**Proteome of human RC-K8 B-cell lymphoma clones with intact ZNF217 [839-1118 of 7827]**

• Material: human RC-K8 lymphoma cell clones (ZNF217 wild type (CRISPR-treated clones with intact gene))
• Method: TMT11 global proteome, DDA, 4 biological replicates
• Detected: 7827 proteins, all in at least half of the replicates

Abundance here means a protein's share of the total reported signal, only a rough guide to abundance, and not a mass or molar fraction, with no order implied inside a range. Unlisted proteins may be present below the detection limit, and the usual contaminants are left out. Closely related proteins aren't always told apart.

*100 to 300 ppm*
Gene name,Protein
A0A1W2PNV4,Actin-related protein 2/3 complex subunit 1A
A0A1W2PRB8,Cofactor required for Sp1 transcriptional activation subunit 6
ACAA1,"3-ketoacyl-CoA thiolase, peroxisomal"
ACADVL,"Very long-chain specific acyl-CoA dehydrogenase, mitochondrial"
ACO1,Cytoplasmic aconitate hydratase
ACTC1/ACTA1,"Actin, alpha cardiac muscle 1"
ACTL6A,Actin-like protein 6A
ACTN1,Alpha-actinin-1
ADK,Adenosine kinase
AHSA1,Activator of 90 kDa heat shock protein ATPase homolog 1
AIP,AH receptor-interacting protein
AKR1A1,Aldo-keto reductase family 1 member A1
ANKLE2,Ankyrin repeat and LEM domain-containing protein 2
ANXA7,Annexin A7
AP3D1,AP-3 complex subunit delta-1
ARFGEF1,Brefeldin A-inhibited guanine nucleotide-exchange protein 1
ARHGEF2,Rho guanine nucleotide exchange factor 2
ARHGEF7,Rho guanine nucleotide exchange factor 7
ATP1B3,Sodium/potassium-transporting ATPase subunit beta-3
BAIAP2L1,BAR/IMD domain-containing adapter protein 2-like 1
BCAP31,B-cell receptor-associated protein 31
BOP1,Ribosome biogenesis protein BOP1
BPTF,Nucleosome-remodeling factor subunit BPTF
BRD4,Bromodomain-containing protein 4
BRIX1,Ribosome biogenesis protein BRX1 homolog
BTAF1,TATA-binding protein-associated factor 172
CAMSAP1,Calmodulin-regulated spectrin-associated protein 1
CAPRIN1,Caprin-1
CARMIL2,"Capping protein, Arp2/3 and myosin-I linker protein 2"
CBX3,Chromobox protein homolog 3
CCDC47,PAT complex subunit CCDC47
CDC73,Parafibromin
CDK12,Cyclin-dependent kinase 12
CEP350,Centrosome-associated protein 350
CHCHD3,MICOS complex subunit MIC19
CHORDC1,Cysteine and histidine-rich domain-containing protein 1
CLASP2,CLIP-associating protein 2
CNN2,Calponin-2
COG3,Conserved oligomeric Golgi complex subunit 3
COPG2,Coatomer subunit gamma-2
COPS2,COP9 signalosome complex subunit 2
COPS4,COP9 signalosome complex subunit 4
COPZ1,Coatomer subunit zeta-1
CORO1C,Coronin-1C
CS,"Citrate synthase, mitochondrial"
CSDE1,Cold shock domain-containing protein E1
CSTF2T,Cleavage stimulation factor subunit 2 tau variant
CTNNBL1,Beta-catenin-like protein 1
CTPS1,CTP synthase 1
CTPS2,CTP synthase 2
CTR9,RNA polymerase-associated protein CTR9 homolog
CUL1,Cullin-1
CUX1,Homeobox protein cut-like 1
DBNL,Drebrin-like protein
DDAH1,"N(G),N(G)-dimethylarginine dimethylaminohydrolase 1"
DDX50,ATP-dependent RNA helicase DDX50
DDX52,Probable ATP-dependent RNA helicase DDX52
DDX54,ATP-dependent RNA helicase DDX54
DHX8,ATP-dependent RNA helicase DHX8
DKC1,H/ACA ribonucleoprotein complex subunit DKC1
DLD,"Dihydrolipoyl dehydrogenase, mitochondrial"
DNAJC2,DnaJ homolog subfamily C member 2
DNAJC3,DnaJ homolog subfamily C member 3
DPYSL2,Dihydropyrimidinase-related protein 2
DRAP1,Dr1-associated corepressor
DUS3L,tRNA-dihydrouridine(47) synthase [NAD(P)(+)]-like
ECH1,"Delta(3,5)-Delta(2,4)-dienoyl-CoA isomerase, mitochondrial"
ECHDC1,Ethylmalonyl-CoA decarboxylase
EIF4ENIF1,Eukaryotic translation initiation factor 4E transporter
EIF4G3,Eukaryotic translation initiation factor 4 gamma 3
EIF4H,Eukaryotic translation initiation factor 4H
EIF5A/EIF5AL1,Eukaryotic translation initiation factor 5A-1
ELP1,Elongator complex protein 1
EPB41,Protein 4.1
ESYT1,Extended synaptotagmin-1
FAM114A2,Protein FAM114A2
FARSA,Phenylalanine--tRNA ligase alpha subunit
FBL,rRNA 2'-O-methyltransferase fibrillarin
FLII,Protein flightless-1 homolog
FTH1,Ferritin heavy chain
FTO,Alpha-ketoglutarate-dependent dioxygenase FTO
FUBP3,Far upstream element-binding protein 3
FUS,RNA-binding protein FUS
G3BP2,Ras GTPase-activating protein-binding protein 2
GALNT2,Polypeptide N-acetylgalactosaminyltransferase 2
GAPVD1,GTPase-activating protein and VPS9 domain-containing protein 1
GATAD2A,Transcriptional repressor p66-alpha
GDI1,Rab GDP dissociation inhibitor alpha
GFPT1,Glutamine--fructose-6-phosphate aminotransferase [isomerizing] 1
GIGYF2,GRB10-interacting GYF protein 2
GLS,"Glutaminase kidney isoform, mitochondrial"
GPATCH4,G patch domain-containing protein 4
GRSF1,G-rich sequence factor 1
GTF2E2,Transcription initiation factor IIE subunit beta
GTF3C1,General transcription factor 3C polypeptide 1
H0YHG0,DnaJ homolog subfamily C member 14
H2AC14/H2AC12/H2AC18/…,Histone H2A type 1-J
HARS1,"Histidine--tRNA ligase, cytoplasmic"
HBS1L,HBS1-like protein
HCCS,Holocytochrome c-type synthase
HDAC2,Histone deacetylase 2
HEATR1,HEAT repeat-containing protein 1
HK2,Hexokinase-2
HLA-DRA,"HLA class II histocompatibility antigen, DR alpha chain"
HNRNPL,Heterogeneous nuclear ribonucleoprotein L
IDH3A,"Isocitrate dehydrogenase [NAD] subunit alpha, mitochondrial"
IDH3B,"Isocitrate dehydrogenase [NAD] subunit beta, mitochondrial"
KDM3A,Lysine-specific demethylase 3A
KIF23,Kinesin-like protein KIF23
KIFC1,Kinesin-like protein KIFC1
KLC1,Kinesin light chain 1
KMT2C,Histone-lysine N-methyltransferase 2C
KRI1,Protein KRI1 homolog
LARP4,La-related protein 4
LIMA1,LIM domain and actin-binding protein 1
LMAN1,Protein ERGIC-53
LMNA,Prelamin-A/C
LSG1,Large subunit GTPase 1 homolog
LUC7L2,Putative RNA-binding protein Luc7-like 2
MAD1L1,Mitotic spindle assembly checkpoint protein MAD1
MAGOH,Protein mago nashi homolog
MBD2,Methyl-CpG-binding domain protein 2
MCAM,Cell surface glycoprotein MUC18
METAP2,Methionine aminopeptidase 2
METTL3,N(6)-adenosine-methyltransferase catalytic subunit METTL3
MICAL3,[F-actin]-monooxygenase MICAL3
MLH1,DNA mismatch repair protein Mlh1
MORC3,MORC family CW-type zinc finger protein 3
MRPS35,Small ribosomal subunit protein mS35
MRPS5,Small ribosomal subunit protein uS5m
MTOR,Serine/threonine-protein kinase mTOR
MYEF2,Myelin expression factor 2
MYL12A/MYL12B,Myosin regulatory light chain 12A
MYO18A,Unconventional myosin-XVIIIa
NANS,N-acetylneuraminate-9-phosphate synthase
NBN,Nibrin
NCAPD2,Condensin complex subunit 1
NCAPH,Condensin complex subunit 2
NCK2,Cytoplasmic protein NCK2
NCOA2,Nuclear receptor coactivator 2
NDUFS1,"NADH-ubiquinone oxidoreductase 75 kDa subunit, mitochondrial"
NDUFV1,"NADH dehydrogenase [ubiquinone] flavoprotein 1, mitochondrial"
NEMF,Ribosome quality control complex subunit NEMF
NLRP2,"NACHT, LRR and PYD domains-containing protein 2"
NOC3L,Nucleolar complex protein 3 homolog
NOMO1,BOS complex subunit NOMO1
NRDC,Nardilysin
NUP205,Nuclear pore complex protein Nup205
NUP210,Nuclear pore membrane glycoprotein 210
NUSAP1,Nucleolar and spindle-associated protein 1
OGA,Protein O-GlcNAcase
OGT,UDP-N-acetylglucosamine--peptide N-acetylglucosaminyltransferase 110 kDa subunit
PABPC4,Polyadenylate-binding protein 4
PACSIN2,Protein kinase C and casein kinase substrate in neurons protein 2
PDAP1,28 kDa heat- and acid-stable phosphoprotein
PDHA1,"Pyruvate dehydrogenase E1 component subunit alpha, somatic form, mitochondrial"
PDHB,"Pyruvate dehydrogenase E1 component subunit beta, mitochondrial"
PEBP1,Phosphatidylethanolamine-binding protein 1
PFDN5,Prefoldin subunit 5
PGM1,Phosphoglucomutase-1
PGM2,Phosphopentomutase
PHB1,Prohibitin 1
PIK3R1,Phosphatidylinositol 3-kinase regulatory subunit alpha
PLCG1,"1-phosphatidylinositol 4,5-bisphosphate phosphodiesterase gamma-1"
PMPCA,Mitochondrial-processing peptidase subunit alpha
POLD3,DNA polymerase delta subunit 3
PPFIA1,Liprin-alpha-1
PPM1A,Protein phosphatase 1A
PPM1G,Protein phosphatase 1G
PPP1R12A,Protein phosphatase 1 regulatory subunit 12A
PPP6R3,Serine/threonine-protein phosphatase 6 regulatory subunit 3
PRDX5,"Peroxiredoxin-5, mitochondrial"
PREP,Prolyl endopeptidase
PRKAR1A,cAMP-dependent protein kinase type I-alpha regulatory subunit
PRMT5,Protein arginine N-methyltransferase 5
PRPF19,Pre-mRNA-processing factor 19
PRPF4,U4/U6 small nuclear ribonucleoprotein Prp4
PSAT1,Phosphoserine aminotransferase
PSMA1,Proteasome subunit alpha type-1
PSMD13,26S proteasome non-ATPase regulatory subunit 13
PSMD3,26S proteasome non-ATPase regulatory subunit 3
PSME2,Proteasome activator complex subunit 2
PSME3,Proteasome activator complex subunit 3
PTBP1,Polypyrimidine tract-binding protein 1
PTGES2,Prostaglandin E synthase 2
PTPN1,Tyrosine-protein phosphatase non-receptor type 1
PTPN11,Tyrosine-protein phosphatase non-receptor type 11
PTPRJ,Receptor-type tyrosine-protein phosphatase eta
PUS7,Pseudouridylate synthase 7 homolog
RABGAP1L,Rab GTPase-activating protein 1-like
RANBP1,Ran-specific GTPase-activating protein
RBM12,RNA-binding protein 12
RBM19,Probable RNA-binding protein 19
RCC1,Regulator of chromosome condensation
RECQL,ATP-dependent DNA helicase Q1
REL,Proto-oncogene c-Rel
RHOA,Transforming protein RhoA
RNASEH2A,Ribonuclease H2 subunit A
RNF40,E3 ubiquitin-protein ligase BRE1B
RO60,RNA-binding protein RO60
RPL13,Large ribosomal subunit protein eL13
RPL32,Large ribosomal subunit protein eL32
RPL36,Large ribosomal subunit protein eL36
RPS11,Small ribosomal subunit protein uS17
RPS13,Small ribosomal subunit protein uS15
RPS27A,Ubiquitin-ribosomal protein eS31 fusion protein
RPS8,Small ribosomal subunit protein eS8
RRM1,Ribonucleoside-diphosphate reductase large subunit
RTRAF,"RNA transcription, translation and transport factor protein"
SCFD1,Sec1 family domain-containing protein 1
SCYL1,N-terminal kinase-like protein
SEC23IP,SEC23-interacting protein
SEPTIN2,Septin-2
SET/SETSIP,Protein SET
SF3A2,Splicing factor 3A subunit 2
SIN3A,Paired amphipathic helix protein Sin3a
SKIC3,Superkiller complex protein 3
SKP1,S-phase kinase-associated protein 1
SLC25A12,"Electrogenic aspartate/glutamate antiporter SLC25A12, mitochondrial"
SLC25A3,Solute carrier family 25 member 3
SLC4A1AP,Kanadaptin
SMARCA4,SWI/SNF-related matrix-associated actin-dependent regulator of chromatin subfamily A member 4
SMARCE1,SWI/SNF-related matrix-associated actin-dependent regulator of chromatin subfamily E member 1
SMC5,Structural maintenance of chromosomes protein 5
SNRPD2,Small nuclear ribonucleoprotein Sm D2
SNX5,Sorting nexin-5
SPAG9,C-Jun-amino-terminal kinase-interacting protein 4
SRPRA,Signal recognition particle receptor subunit alpha
SRRM2,Serine/arginine repetitive matrix protein 2
STAM2,Signal transducing adapter molecule 2
STK24,Serine/threonine-protein kinase 24
STRN,Striatin
STX7,Syntaxin-7
TACC3,Transforming acidic coiled-coil-containing protein 3
TAF15,TATA-binding protein-associated factor 2N
TAGLN2,Transgelin-2
TARS2,"Threonine--tRNA ligase, mitochondrial"
TBK1,Serine/threonine-protein kinase TBK1
TCEA1,Transcription elongation factor A protein 1
TFIP11,Tuftelin-interacting protein 11
THOC1,THO complex subunit 1
THOC2,THO complex subunit 2
THOP1,Thimet oligopeptidase
TIPRL,TIP41-like protein
TKFC,Triokinase/FMN cyclase
TNIP1,TNFAIP3-interacting protein 1
TNRC6B,Trinucleotide repeat-containing gene 6B protein
TP53BP1,TP53-binding protein 1
TPD52L2,Tumor protein D54
TRMT1L,tRNA (guanine(27)-N(2))-dimethyltransferase
TSR1,Pre-rRNA-processing protein TSR1 homolog
TTC1,Tetratricopeptide repeat protein 1
TXLNA,Alpha-taxilin
TXN,Thioredoxin
TXNDC5,Thioredoxin domain-containing protein 5
TYMP,Thymidine phosphorylase
UBAP2,Ubiquitin-associated protein 2
UBE2O,(E3-independent) E2 ubiquitin-conjugating enzyme
UBE3A,Ubiquitin-protein ligase E3A
UCHL5,Ubiquitin carboxyl-terminal hydrolase isozyme L5
UHRF1,E3 ubiquitin-protein ligase UHRF1
UMPS,Uridine 5'-monophosphate synthase
UPF2,Regulator of nonsense transcripts 2
UQCRB,Cytochrome b-c1 complex subunit 7
USP13,Ubiquitin carboxyl-terminal hydrolase 13
UTP18,U3 small nucleolar RNA-associated protein 18 homolog
VAV2,Guanine nucleotide exchange factor VAV2
VPS33B,Vacuolar protein sorting-associated protein 33B
WDR46,WD repeat-containing protein 46
WDR70,WD repeat-containing protein 70
WFS1,Wolframin
WNK1,Serine/threonine-protein kinase WNK1
XPO5,Exportin-5
YME1L1,ATP-dependent zinc metalloprotease YME1L1
YWHAQ,14-3-3 protein theta
ZC3H4,Zinc finger CCCH domain-containing protein 4
ZCCHC8,Zinc finger CCHC domain-containing protein 8
ZFC3H1,Zinc finger C3H1 domain-containing protein
ZNF217,Zinc finger protein 217
ZNHIT6,Box C/D snoRNA protein 1